**Mus musculus Kelch-like protein 2 (Klhl2)**

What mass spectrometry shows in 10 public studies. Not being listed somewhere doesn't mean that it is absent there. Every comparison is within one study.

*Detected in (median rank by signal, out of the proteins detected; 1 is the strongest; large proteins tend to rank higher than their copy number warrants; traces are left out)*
testis [rank 3400 of 8400 (1 study)]
striatum [rank 4600 of 8800 (1 study)]
primary neurons [rank 5000 of 9200 (1 study)]
spinal cord macrophages [rank 5000 of 8400 (1 study)]
Hepa 1-6 cells [rank 5100 of 7800 (1 study)]

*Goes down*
CDAHFD vs regular chow — liver of mice — 1.9x (n=6)
32 °C vs 37 °C, both in 350 mOsm/l medium — quiescent primary lung fibroblasts from mice, grown to confluence in culture — 1.4x (n=2)
tirapazamine-resistant subline (kept in 5 µM tirapazamine) vs parental line — mouse MH22a hepatoma cells — 1.3x (n=3)
4F mini-oocytes (day 21) vs in vivo fully grown oocytes — oocyte-like cells (mini-oocytes) induced in culture from mouse embryonic stem cells vs fully grown oocytes collected from ovaries of mice — quantified only in In vivo oocytes (n=3)
8F mini-oocytes (day 21) vs in vivo fully grown oocytes — oocyte-like cells (mini-oocytes) induced in culture from mouse embryonic stem cells vs fully grown oocytes collected from ovaries of mice — quantified only in In vivo oocytes (n=3)

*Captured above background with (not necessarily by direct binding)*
LysoTag lysosome IP vs mock IP, wild-type VPS35 — anti-HA pull-downs from immortalized mouse embryonic fibroblasts — quantified only in WT lysosome IP (n=6)